Title: TG 18:0_24:0_18:1

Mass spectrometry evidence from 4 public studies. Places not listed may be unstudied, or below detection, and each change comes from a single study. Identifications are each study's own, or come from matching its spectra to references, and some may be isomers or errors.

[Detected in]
- whole body (Haemonchus contortus)  1 study
- adrenal gland (Mus musculus)  1 study
- adipose tissue (Mus musculus)  1 study
- CD8+ T cells (Mus musculus)  1 study

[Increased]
- activated OT-I CD8+ T cells from mice expanded in culture | phosphoethanolamine (1 day) vs control medium | 2.2x (n=5)
- activated OT-I CD8+ T cells from mice expanded in culture | phosphoethanolamine (3 days) vs control medium | 2.7x (n=5)
- activated OT-I CD8+ T cells from mice expanded in culture | phosphoethanolamine (5 days) vs control medium | 4.4x (n=5)